# Rtcd1 (RNA terminal phosphate cyclase domain 1) in Rattus norvegicus [Q68FS8]

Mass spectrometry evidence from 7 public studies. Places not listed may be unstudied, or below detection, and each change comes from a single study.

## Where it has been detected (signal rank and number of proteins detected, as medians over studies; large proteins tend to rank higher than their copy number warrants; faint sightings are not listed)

* oligodendrocyte precursor cells  no. 720 of 3400 (1 study)
* right ventricle  no. 1200 of 5300 (1 study)
* left ventricle  no. 1200 of 5400 (1 study)
* left atrium  no. 1300 of 5600 (1 study)
* right atrium  no. 1500 of 5700 (1 study)
* neurointermediate lobe of pituitary  no. 1900 of 7800 (1 study)
* cardiomyocytes  no. 2100 of 5500 (1 study)
* R28 cells  no. 2500 of 4200 (1 study)
* spermatids  no. 2500 of 4200 (1 study)
* Sertoli cells  no. 2800 of 4400 (1 study)
* spermatocytes  no. 2800 of 4300 (1 study)

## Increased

* 3 days of differentiation vs undifferentiated myoblasts [membrane-enriched fraction of rat L6 myoblast cell line differentiated into myotubes]: 1.4-fold (n=3)
* 7-day myotubes vs undifferentiated myoblasts [membrane-enriched fraction of rat L6 myoblast cell line differentiated into myotubes]: 1.7-fold (n=3)